**MRPS28 – 28S ribosomal protein S28, mitochondrial in Sus scrofa [A0A0M3KL56]**

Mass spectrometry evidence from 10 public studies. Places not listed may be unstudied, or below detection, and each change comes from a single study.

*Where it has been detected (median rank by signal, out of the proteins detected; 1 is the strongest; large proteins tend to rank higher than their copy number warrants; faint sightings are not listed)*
  cecum — no. 1000 of 3500 (1 study)
  pancreatic ductal organoids — no. 2200 of 8300 (1 study)
  anterior pituitary cells — no. 2100 of 6400 (1 study)
  ileum — no. 1800 of 3300 (1 study)
  left ventricle — no. 2300 of 5000 (1 study)
  right ventricle — no. 2300 of 5000 (1 study)
  pancreas — no. 2600 of 6500 (2 studies, 2100 to 3200)
  jejunum — no. 1900 of 3500 (1 study)
  liver — no. 2600 of 5600 (1 study)
  longissimus dorsi muscle — no. 2500 of 5100 (1 study)
  duodenum — no. 2200 of 3500 (1 study)
  heart left ventricle — no. 2300 of 3500 (1 study)
  left atrium — no. 2900 of 5200 (1 study)
  right atrium — no. 2900 of 5200 (1 study)
  pituitary gland — no. 4400 of 6400 (1 study)

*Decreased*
  6 months vs 0 months old, large-body Lijiang pigs, in longissimus dorsi muscle of large-body Lijiang pigs: 1.7x (n=3)
  6 months vs 0 months old, small-body Lijiang pigs, in longissimus dorsi muscle of small-body Lijiang pigs: 2.1x (n=3)